**4-hydroxybutyrate dehydrogenase (4-hydroxybutanoate:NAD+ oxidoreductase) (4hbD), Clostridioides difficile**

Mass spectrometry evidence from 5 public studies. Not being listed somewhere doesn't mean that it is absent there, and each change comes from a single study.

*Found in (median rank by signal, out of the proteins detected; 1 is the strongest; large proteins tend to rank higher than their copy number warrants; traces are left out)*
- cultured cells (Clostridioides difficile with Agathobacter rectalis) [no. 43 of 1700 (1 study)]
- spores [no. 170 of 1100 (1 study)]
- cultured cells [no. 220 of 1600 (3 studies, 110 to 690)]

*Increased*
- co-culture with Agathobacter rectalis vs mono-culture [Clostridioides difficile 630 grown anaerobically in mGAM medium]: 2.3x (n=4)

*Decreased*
- spores vs vegetative cells [spores of Clostridioides difficile 630 vs vegetative cells of Clostridioides difficile 630 grown in culture]: 4.5x (n=3)